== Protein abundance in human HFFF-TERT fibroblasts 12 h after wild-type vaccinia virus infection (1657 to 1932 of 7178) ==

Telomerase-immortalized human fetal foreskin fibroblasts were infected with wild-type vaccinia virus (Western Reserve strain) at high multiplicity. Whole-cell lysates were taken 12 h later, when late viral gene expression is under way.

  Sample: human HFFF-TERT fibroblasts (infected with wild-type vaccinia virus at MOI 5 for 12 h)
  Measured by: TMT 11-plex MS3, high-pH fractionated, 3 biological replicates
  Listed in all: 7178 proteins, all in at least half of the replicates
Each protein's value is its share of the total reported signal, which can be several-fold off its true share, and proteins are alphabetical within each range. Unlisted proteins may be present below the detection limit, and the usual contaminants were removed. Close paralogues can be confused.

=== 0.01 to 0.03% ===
gene	protein_id	description	organism
ACAA1	P09110	3-ketoacyl-CoA thiolase, peroxisomal	Homo sapiens
ACAN	P16112	Aggrecan core protein	Homo sapiens
ACOT2	P49753	Acyl-coenzyme A thioesterase 2, mitochondrial	Homo sapiens
ACTL6A	O96019	Actin-like protein 6A	Homo sapiens
ADD3	Q9UEY8	Gamma-adducin	Homo sapiens
AFF4	Q9UHB7	AF4/FMR2 family member 4	Homo sapiens
AGK	Q53H12	Acylglycerol kinase, mitochondrial	Homo sapiens
AGO2	Q9UKV8	Protein argonaute-2	Homo sapiens
AK3	Q9UIJ7	GTP:AMP phosphotransferase AK3, mitochondrial	Homo sapiens
ALDH2	P05091	Aldehyde dehydrogenase, mitochondrial	Homo sapiens
ANKHD1	Q8IWZ3	Ankyrin repeat and KH domain-containing protein 1	Homo sapiens
ANKLE2	Q86XL3	Ankyrin repeat and LEM domain-containing protein 2	Homo sapiens
ANO10	Q9NW15	Anoctamin-10	Homo sapiens
ANP32A	P39687	Acidic leucine-rich nuclear phosphoprotein 32 family member A	Homo sapiens
APMAP	Q9HDC9	Adipocyte plasma membrane-associated protein	Homo sapiens
ARF3	P61204	ADP-ribosylation factor 3	Homo sapiens
ARFGAP2	Q8N6H7	ADP-ribosylation factor GTPase-activating protein 2	Homo sapiens
ARHGAP18	Q8N392	Rho GTPase-activating protein 18	Homo sapiens
ARHGEF18	Q6ZSZ5	Rho guanine nucleotide exchange factor 18	Homo sapiens
ARPC4	P59998	Actin-related protein 2/3 complex subunit 4	Homo sapiens
ARPIN	Q7Z6K5	Arpin	Homo sapiens
ATP5MG	O75964	ATP synthase F(0) complex subunit g, mitochondrial	Homo sapiens
ATP6V1B2	P21281	V-type proton ATPase subunit B, brain isoform	Homo sapiens
ATP6V1H	Q9UI12	V-type proton ATPase subunit H	Homo sapiens
BPNT2	Q9NX62	Golgi-resident adenosine 3',5'-bisphosphate 3'-phosphatase	Homo sapiens
BRIX1	Q8TDN6	Ribosome biogenesis protein BRX1 homolog	Homo sapiens
BTAF1	O14981	TATA-binding protein-associated factor 172	Homo sapiens
BTF3L4	Q96K17	Transcription factor BTF3 homolog 4	Homo sapiens
CBR3	O75828	Carbonyl reductase [NADPH] 3	Homo sapiens
CCDC124	Q96CT7	Coiled-coil domain-containing protein 124	Homo sapiens
CD109	Q6YHK3	CD109 antigen	Homo sapiens
CHD2	O14647	Chromodomain-helicase-DNA-binding protein 2	Homo sapiens
CIP2A	Q8TCG1	Protein CIP2A	Homo sapiens
COG3	Q96JB2	Conserved oligomeric Golgi complex subunit 3	Homo sapiens
COPS5	Q92905	COP9 signalosome complex subunit 5	Homo sapiens
CORO7	P57737	Coronin-7	Homo sapiens
COX4I1	P13073	Cytochrome c oxidase subunit 4 isoform 1, mitochondrial	Homo sapiens
CPNE1	Q99829	Copine-1	Homo sapiens
CRYBG3	Q68DQ2	Very large A-kinase anchor protein	Homo sapiens
CSTF2T	Q9H0L4	Cleavage stimulation factor subunit 2 tau variant	Homo sapiens
CSTF3	Q12996	Cleavage stimulation factor subunit 3	Homo sapiens
CTDP1	Q9Y5B0	RNA polymerase II subunit A C-terminal domain phosphatase	Homo sapiens
CTIF	O43310	CBP80/20-dependent translation initiation factor	Homo sapiens
CTSA	P10619	Lysosomal protective protein	Homo sapiens
CUL4A	Q13619	Cullin-4A	Homo sapiens
CUL5	Q93034	Cullin-5	Homo sapiens
CYB5R2	Q6BCY4	NADH-cytochrome b5 reductase 2	Homo sapiens
CYCS	P99999	Cytochrome c	Homo sapiens
DCLK2	Q8N568	Serine/threonine-protein kinase DCLK2	Homo sapiens
DCUN1D1	Q96GG9	DCN1-like protein 1	Homo sapiens
DDB2	Q92466	DNA damage-binding protein 2	Homo sapiens
DDOST	P39656	Dolichyl-diphosphooligosaccharide--protein glycosyltransferase 48 kDa subunit	Homo sapiens
DDX47	Q9H0S4	Probable ATP-dependent RNA helicase DDX47	Homo sapiens
DECR1	Q16698	2,4-dienoyl-CoA reductase [(3E)-enoyl-CoA-producing], mitochondrial	Homo sapiens
DIAPH2	O60879	Protein diaphanous homolog 2	Homo sapiens
DIP2B	Q9P265	Disco-interacting protein 2 homolog B	Homo sapiens
DIS3	Q9Y2L1	Exosome complex exonuclease RRP44	Homo sapiens
DLG1	Q12959	Disks large homolog 1	Homo sapiens
DLG5	Q8TDM6	Disks large homolog 5	Homo sapiens
DOCK11	Q5JSL3	Dedicator of cytokinesis protein 11	Homo sapiens
DPP4	P27487	Dipeptidyl peptidase 4	Homo sapiens
DYNLL1	P63167	Dynein light chain 1, cytoplasmic	Homo sapiens
ECE1	P42892	Endothelin-converting enzyme 1	Homo sapiens
ECI2	O75521	Enoyl-CoA delta isomerase 2	Homo sapiens
EDC3	Q96F86	Enhancer of mRNA-decapping protein 3	Homo sapiens
EGLN1	Q9GZT9	Egl nine homolog 1	Homo sapiens
EHD3	Q9NZN3	EH domain-containing protein 3	Homo sapiens
EIF2AK4	Q9P2K8	eIF-2-alpha kinase GCN2	Homo sapiens
EIF2B1	Q14232	Translation initiation factor eIF2B subunit alpha	Homo sapiens
EIF3F	O00303	Eukaryotic translation initiation factor 3 subunit F	Homo sapiens
EIF4E	P06730	Eukaryotic translation initiation factor 4E	Homo sapiens
ELOC	Q15369	Elongin-C	Homo sapiens
ENG	P17813	Endoglin	Homo sapiens
ENO3	P13929	Beta-enolase	Homo sapiens
ERCC6L	Q2NKX8	DNA excision repair protein ERCC-6-like	Homo sapiens
ERGIC3	Q9Y282	Endoplasmic reticulum-Golgi intermediate compartment protein 3	Homo sapiens
ESF1	Q9H501	ESF1 homolog	Homo sapiens
ESYT2	A0FGR8	Extended synaptotagmin-2	Homo sapiens
EXOC7	Q9UPT5	Exocyst complex component 7	Homo sapiens
EXOSC8	Q96B26	Exosome complex component RRP43	Homo sapiens
FAM50A	Q14320	Protein FAM50A	Homo sapiens
FAM98A	Q8NCA5	Protein FAM98A	Homo sapiens
FAP	Q12884	Prolyl endopeptidase FAP	Homo sapiens
FCHO2	Q0JRZ9	F-BAR domain only protein 2	Homo sapiens
FIP1L1	Q6UN15	Pre-mRNA 3'-end-processing factor FIP1	Homo sapiens
FKBP1A	P62942	Peptidyl-prolyl cis-trans isomerase FKBP1A	Homo sapiens
FN3KRP	Q9HA64	Ketosamine-3-kinase	Homo sapiens
FNDC3B	Q53EP0	Fibronectin type III domain-containing protein 3B	Homo sapiens
FTO	Q9C0B1	Alpha-ketoglutarate-dependent dioxygenase FTO	Homo sapiens
FUS	P35637	RNA-binding protein FUS	Homo sapiens
GLYR1	Q49A26	Cytokine-like nuclear factor N-PAC	Homo sapiens
GNAS	Q5JWF2	Guanine nucleotide-binding protein G(s) subunit alpha isoforms XLas	Homo sapiens
GNL1	P36915	Guanine nucleotide-binding protein-like 1	Homo sapiens
GOLGA1	Q92805	Golgin subfamily A member 1	Homo sapiens
GPKOW	Q92917	G-patch domain and KOW motifs-containing protein	Homo sapiens
GPS1	Q13098	COP9 signalosome complex subunit 1	Homo sapiens
GTPBP1	O00178	GTP-binding protein 1	Homo sapiens
GULP1	Q9UBP9	PTB domain-containing engulfment adapter protein 1	Homo sapiens
H1-0	P07305	Histone H1.0	Homo sapiens
HBS1L	Q9Y450	HBS1-like protein	Homo sapiens
HMGB3	O15347	High mobility group protein B3	Homo sapiens
HNRNPA0	Q13151	Heterogeneous nuclear ribonucleoprotein A0	Homo sapiens
HNRNPAB	Q99729	Heterogeneous nuclear ribonucleoprotein A/B	Homo sapiens
HNRNPH2	P55795	Heterogeneous nuclear ribonucleoprotein H2	Homo sapiens
HNRNPLL	Q8WVV9	Heterogeneous nuclear ribonucleoprotein L-like	Homo sapiens
HSDL2	Q6YN16	Hydroxysteroid dehydrogenase-like protein 2	Homo sapiens
ICAM1	P05362	Intercellular adhesion molecule 1	Homo sapiens
IGBP1	P78318	Immunoglobulin-binding protein 1	Homo sapiens
IK	Q13123	Protein Red	Homo sapiens
IMPDH1	P20839	Inosine-5'-monophosphate dehydrogenase 1	Homo sapiens
ITGA3	P26006	Integrin alpha-3	Homo sapiens
ITGB5	P18084	Integrin beta-5	Homo sapiens
IVD	P26440	Isovaleryl-CoA dehydrogenase, mitochondrial	Homo sapiens
KIAA1217	Q5T5P2	Sickle tail protein homolog	Homo sapiens
KIF5A	Q12840	Kinesin heavy chain isoform 5A	Homo sapiens
KLC2	Q9H0B6	Kinesin light chain 2	Homo sapiens
KMT2A	Q03164	Histone-lysine N-methyltransferase 2A	Homo sapiens
KNTC1	P50748	Kinetochore-associated protein 1	Homo sapiens
KRI1	Q8N9T8	Protein KRI1 homolog	Homo sapiens
KRR1	Q13601	KRR1 small subunit processome component homolog	Homo sapiens
LACTB	P83111	Serine beta-lactamase-like protein LACTB, mitochondrial	Homo sapiens
LARP4	Q71RC2	La-related protein 4	Homo sapiens
LDLR	P01130	Low-density lipoprotein receptor	Homo sapiens
LEMD3	Q9Y2U8	Inner nuclear membrane protein Man1	Homo sapiens
LRRC40	Q9H9A6	Leucine-rich repeat-containing protein 40	Homo sapiens
LSG1	Q9H089	Large subunit GTPase 1 homolog	Homo sapiens
LSS	P48449	Lanosterol synthase	Homo sapiens
LUC7L3	O95232	Luc7-like protein 3	Homo sapiens
MCM3AP	O60318	Germinal-center associated nuclear protein	Homo sapiens
MCMBP	Q9BTE3	Mini-chromosome maintenance complex-binding protein	Homo sapiens
MORC2	Q9Y6X9	ATPase MORC2	Homo sapiens
MRPS31	Q92665	Small ribosomal subunit protein mS31	Homo sapiens
MTA1	Q13330	Metastasis-associated protein MTA1	Homo sapiens
MTMR6	Q9Y217	Phosphatidylinositol-3,5-bisphosphate 3-phosphatase MTMR6	Homo sapiens
MYL3	P08590	Myosin light chain 3	Homo sapiens
NAV1	Q8NEY1	Neuron navigator 1	Homo sapiens
NCAPG	Q9BPX3	Condensin complex subunit 3	Homo sapiens
NDRG1	Q92597	Protein NDRG1	Homo sapiens
NDUFAF2	Q8N183	NADH dehydrogenase [ubiquinone] 1 alpha subcomplex assembly factor 2	Homo sapiens
NDUFS1	P28331	NADH-ubiquinone oxidoreductase 75 kDa subunit, mitochondrial	Homo sapiens
NDUFV1	P49821	NADH dehydrogenase [ubiquinone] flavoprotein 1, mitochondrial	Homo sapiens
NDUFV2	P19404	NADH dehydrogenase [ubiquinone] flavoprotein 2, mitochondrial	Homo sapiens
NHERF2	Q15599	Na(+)/H(+) exchange regulatory cofactor NHE-RF2	Homo sapiens
NIT2	Q9NQR4	Omega-amidase NIT2	Homo sapiens
NOC3L	Q8WTT2	Nucleolar complex protein 3 homolog	Homo sapiens
NPC2	P61916	NPC intracellular cholesterol transporter 2	Homo sapiens
NSDHL	Q15738	Sterol-4-alpha-carboxylate 3-dehydrogenase, decarboxylating	Homo sapiens
NUTF2	P61970	Nuclear transport factor 2	Homo sapiens
OCRL	Q01968	Inositol polyphosphate 5-phosphatase OCRL	Homo sapiens
OGFR	Q9NZT2	Opioid growth factor receptor	Homo sapiens
OPG029	P17362	IFN signaling evasion protein OPG029	Vaccinia virus
OPG040	P18384	Superinfection exclusion protein	Vaccinia virus
OPG083	P12926	Core protease OPG083	Vaccinia virus
OPG100	P07616	Virion assembly protein OPG100	Vaccinia virus
OPG128	P07608	Protein OPG128	Vaccinia virus
PACS1	Q6VY07	Phosphofurin acidic cluster sorting protein 1	Homo sapiens
PBK	Q96KB5	Lymphokine-activated killer T-cell-originated protein kinase	Homo sapiens
PDHB	P11177	Pyruvate dehydrogenase E1 component subunit beta, mitochondrial	Homo sapiens
PDXK	O00764	Pyridoxal kinase	Homo sapiens
PELO	Q9BRX2	Protein pelota homolog	Homo sapiens
PFKM	P08237	ATP-dependent 6-phosphofructokinase, muscle type	Homo sapiens
PGK2	P07205	Phosphoglycerate kinase 2	Homo sapiens
PHAX	Q9H814	Phosphorylated adapter RNA export protein	Homo sapiens
PIN4	Q9Y237	Peptidyl-prolyl cis-trans isomerase NIMA-interacting 4	Homo sapiens
PLCG1	P19174	1-phosphatidylinositol 4,5-bisphosphate phosphodiesterase gamma-1	Homo sapiens
PMM2	O15305	Phosphomannomutase 2	Homo sapiens
PPA2	Q9H2U2	Inorganic pyrophosphatase 2, mitochondrial	Homo sapiens
PPP1R10	Q96QC0	Serine/threonine-protein phosphatase 1 regulatory subunit 10	Homo sapiens
PPP1R21	Q6ZMI0	Protein phosphatase 1 regulatory subunit 21	Homo sapiens
PPP2R2A	P63151	Serine/threonine-protein phosphatase 2A 55 kDa regulatory subunit B alpha isoform	Homo sapiens
PPWD1	Q96BP3	Peptidylprolyl isomerase domain and WD repeat-containing protein 1	Homo sapiens
PRDX3	P30048	Thioredoxin-dependent peroxide reductase, mitochondrial	Homo sapiens
PRKAG1	P54619	5'-AMP-activated protein kinase subunit gamma-1	Homo sapiens
PRKG1	Q13976	cGMP-dependent protein kinase 1	Homo sapiens
PRP4K	Q13523	Serine/threonine-protein kinase PRP4 homolog	Homo sapiens
PSMD14	O00487	26S proteasome non-ATPase regulatory subunit 14	Homo sapiens
PTGES3	Q15185	Prostaglandin E synthase 3	Homo sapiens
PTGS1	P23219	Prostaglandin G/H synthase 1	Homo sapiens
PUM3	Q15397	Pumilio homolog 3	Homo sapiens
PYCR1	P32322	Pyrroline-5-carboxylate reductase 1, mitochondrial	Homo sapiens
RAB11B	Q15907	Ras-related protein Rab-11B	Homo sapiens
RAB14	P61106	Ras-related protein Rab-14	Homo sapiens
RAB1B	Q9H0U4	Ras-related protein Rab-1B	Homo sapiens
RACGAP1	Q9H0H5	Rac GTPase-activating protein 1	Homo sapiens
RAE1	P78406	mRNA export factor RAE1	Homo sapiens
RAP1B	P61224	Ras-related protein Rap-1b	Homo sapiens
RBM6	P78332	RNA-binding protein 6	Homo sapiens
RBM8A	Q9Y5S9	RNA-binding protein 8A	Homo sapiens
RFC5	P40937	Replication factor C subunit 5	Homo sapiens
RPS27	P42677	Small ribosomal subunit protein eS27	Homo sapiens
RRS1	Q15050	Ribosome biogenesis regulatory protein homolog	Homo sapiens
RTCA	O00442	RNA 3'-terminal phosphate cyclase	Homo sapiens
SAMHD1	Q9Y3Z3	Deoxynucleoside triphosphate triphosphohydrolase SAMHD1	Homo sapiens
SAMM50	Q9Y512	Sorting and assembly machinery component 50 homolog	Homo sapiens
SARNP	P82979	SAP domain-containing ribonucleoprotein	Homo sapiens
SCAF4	O95104	SR-related and CTD-associated factor 4	Homo sapiens
SCYL2	Q6P3W7	SCY1-like protein 2	Homo sapiens
SEC22B	O75396	Vesicle-trafficking protein SEC22b	Homo sapiens
SEC24B	O95487	Protein transport protein Sec24B	Homo sapiens
SEC61A1	P61619	Protein transport protein Sec61 subunit alpha isoform 1	Homo sapiens
SEL1L	Q9UBV2	Protein sel-1 homolog 1	Homo sapiens
SETD3	Q86TU7	Actin-histidine N-methyltransferase	Homo sapiens
SF1	Q15637	Splicing factor 1	Homo sapiens
SF3B4	Q15427	Splicing factor 3B subunit 4	Homo sapiens
SFXN3	Q9BWM7	Sideroflexin-3	Homo sapiens
SGPL1	O95470	Sphingosine-1-phosphate lyase 1	Homo sapiens
SH3BGRL	O75368	Adapter SH3BGRL	Homo sapiens
SH3BGRL3	Q9H299	SH3 domain-binding glutamic acid-rich-like protein 3	Homo sapiens
SH3BP1	Q9Y3L3	SH3 domain-binding protein 1	Homo sapiens
SLC25A4	P12235	ADP/ATP translocase 1	Homo sapiens
SLMAP	Q14BN4	Sarcolemmal membrane-associated protein	Homo sapiens
SMARCE1	Q969G3	SWI/SNF-related matrix-associated actin-dependent regulator of chromatin subfamily E member 1	Homo sapiens
SMU1	Q2TAY7	WD40 repeat-containing protein SMU1	Homo sapiens
SNRPA1	P09661	U2 small nuclear ribonucleoprotein A'	Homo sapiens
SNRPD3	P62318	Small nuclear ribonucleoprotein Sm D3	Homo sapiens
SNX18	Q96RF0	Sorting nexin-18	Homo sapiens
SNX3	O60493	Sorting nexin-3	Homo sapiens
SORD	Q00796	Sorbitol dehydrogenase	Homo sapiens
SP100	P23497	Nuclear autoantigen Sp-100	Homo sapiens
SPCS2	Q15005	Signal peptidase complex subunit 2	Homo sapiens
SPEN	Q96T58	Msx2-interacting protein	Homo sapiens
SRPRB	Q9Y5M8	Signal recognition particle receptor subunit beta	Homo sapiens
SRRM1	Q8IYB3	Serine/arginine repetitive matrix protein 1	Homo sapiens
SRSF11	Q05519	Serine/arginine-rich splicing factor 11	Homo sapiens
STAT6	P42226	Signal transducer and activator of transcription 6	Homo sapiens
STXBP1	P61764	Syntaxin-binding protein 1	Homo sapiens
SUCLG1	P53597	Succinate--CoA ligase [ADP/GDP-forming] subunit alpha, mitochondrial	Homo sapiens
SULF1	Q8IWU6	Extracellular sulfatase Sulf-1	Homo sapiens
SURF6	O75683	Surfeit locus protein 6	Homo sapiens
TANC1	Q9C0D5	Protein TANC1	Homo sapiens
TAOK3	Q9H2K8	Serine/threonine-protein kinase TAO3	Homo sapiens
TASOR	Q9UK61	Protein TASOR	Homo sapiens
TBC1D2B	Q9UPU7	TBC1 domain family member 2B	Homo sapiens
TBC1D5	Q92609	TBC1 domain family member 5	Homo sapiens
TBCE	Q15813	Tubulin-specific chaperone E	Homo sapiens
TCEA1	P23193	Transcription elongation factor A protein 1	Homo sapiens
THSD4	Q6ZMP0	Thrombospondin type-1 domain-containing protein 4	Homo sapiens
THUMPD1	Q9NXG2	THUMP domain-containing protein 1	Homo sapiens
TIAL1	Q01085	Nucleolysin TIAR	Homo sapiens
TIPRL	O75663	TIP41-like protein	Homo sapiens
TMED9	Q9BVK6	Transmembrane emp24 domain-containing protein 9	Homo sapiens
TMEM165	Q9HC07	Putative divalent cation/proton antiporter TMEM165	Homo sapiens
TOMM40	O96008	Mitochondrial import receptor subunit TOM40 homolog	Homo sapiens
TOR1AIP2	Q8NFQ8	Torsin-1A-interacting protein 2	Homo sapiens
TRAP1	Q12931	Heat shock protein 75 kDa, mitochondrial	Homo sapiens
TRIP10	Q15642	Cdc42-interacting protein 4	Homo sapiens
TRIP4	Q15650	Activating signal cointegrator 1	Homo sapiens
TSR1	Q2NL82	Pre-rRNA-processing protein TSR1 homolog	Homo sapiens
TTLL12	Q14166	Tubulin--tyrosine ligase-like protein 12	Homo sapiens
TUBA1C	Q9BQE3	Tubulin alpha-1C chain	Homo sapiens
TXNDC12	O95881	Thioredoxin domain-containing protein 12	Homo sapiens
UBE2I	P63279	SUMO-conjugating enzyme UBC9	Homo sapiens
UBE2M	P61081	NEDD8-conjugating enzyme Ubc12	Homo sapiens
UBE2Z	Q9H832	Ubiquitin-conjugating enzyme E2 Z	Homo sapiens
UBE4A	Q14139	Ubiquitin conjugation factor E4 A	Homo sapiens
UBR5	O95071	E3 ubiquitin-protein ligase UBR5	Homo sapiens
UCHL5	Q9Y5K5	Ubiquitin carboxyl-terminal hydrolase isozyme L5	Homo sapiens
UHRF1	Q96T88	E3 ubiquitin-protein ligase UHRF1	Homo sapiens
UPF2	Q9HAU5	Regulator of nonsense transcripts 2	Homo sapiens
USP4	Q13107	Ubiquitin carboxyl-terminal hydrolase 4	Homo sapiens
USP48	Q86UV5	Ubiquitin carboxyl-terminal hydrolase 48	Homo sapiens
UTP14A	Q9BVJ6	U3 small nucleolar RNA-associated protein 14 homolog A	Homo sapiens
VACWR020	P17364	Protein C8	Vaccinia virus
VAPB	O95292	Vesicle-associated membrane protein-associated protein B/C	Homo sapiens
VTA1	Q9NP79	Vacuolar protein sorting-associated protein VTA1 homolog	Homo sapiens
WASHC4	Q2M389	WASH complex subunit 4	Homo sapiens
WDR36	Q8NI36	WD repeat-containing protein 36	Homo sapiens
WDR44	Q5JSH3	WD repeat-containing protein 44	Homo sapiens
XPO7	Q9UIA9	Exportin-7	Homo sapiens
XPOT	O43592	Exportin-T	Homo sapiens
YBX3	P16989	Y-box-binding protein 3	Homo sapiens
ZC3H15	Q8WU90	Zinc finger CCCH domain-containing protein 15	Homo sapiens
ZC3H7B	Q9UGR2	Zinc finger CCCH domain-containing protein 7B	Homo sapiens
ZC3HAV1	Q7Z2W4	Zinc finger CCCH-type antiviral protein 1	Homo sapiens
ZFYVE16	Q7Z3T8	Zinc finger FYVE domain-containing protein 16	Homo sapiens
ZNF326	Q5BKZ1	DBIRD complex subunit ZNF326	Homo sapiens